Title: TG 45:1

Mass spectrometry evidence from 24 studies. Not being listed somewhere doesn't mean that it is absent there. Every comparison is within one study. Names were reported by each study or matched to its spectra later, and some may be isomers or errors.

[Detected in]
* blood plasma (Homo sapiens) [4 studies]
* liver (Mus musculus) [4 studies]
* feces (Homo sapiens) [3 studies]
* head (Drosophila melanogaster) [1 study]
* subcutaneous adipose tissue (Homo sapiens) [1 study]
* visceral adipose tissue (Homo sapiens) [1 study]
* 22Rv1 cells (Homo sapiens) [1 study]
* thyroid (Homo sapiens) [1 study]
* aortic valve (Homo sapiens) [1 study]
* cecal contents (Mus musculus) [1 study]
* cecum (Mus musculus) [1 study]
* cecum (Mus musculus with Bacteroides thetaiotaomicron) [1 study]
* ear skin (Mus musculus) [1 study]
* inguinal adipose tissue (Mus musculus) [1 study]
* perigonadal adipose tissue (Mus musculus) [1 study]
* cerebral cortex (Mus musculus) [1 study]
* feces (Mus musculus) [1 study]
* CD4+ T cells (Mus musculus) [1 study]
* feces (microbial community with Homo sapiens) [1 study]

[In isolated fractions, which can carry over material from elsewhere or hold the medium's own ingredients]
* cultured cells, culture medium (Veillonella parvula) [1 study]

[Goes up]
* calcific vs mildly diseased section — bicuspid aortic valve tissue from male patients with fibro-calcific aortic valve disease — 3.7× (n=4)
* lauric acid-rich diet vs normal chow, both with vehicle — plasma of female mice with experimental autoimmune encephalomyelitis — 9.3× (n=9)
* high-fat diet (placebo water) vs chow diet — cecal contents of 129S6/SvEvTac mice — 3.4× (n=4)
* exclusive enteral nutrition diet vs omnivore diet — stool of healthy adult volunteers — 6.4× (n=10)

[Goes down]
* Spade vs wild type at 10 weeks — ear skin of mice at 10 weeks of age — quantified only in WT 10w (n=3)
* glial Ak1 knockdown vs control — heads of adult Drosophila melanogaster — 1.7× (n=3)
* high fat diet vs low fat diet, both with vehicle — liver of adult male C57BL/6J mice — 3.3× (n=12)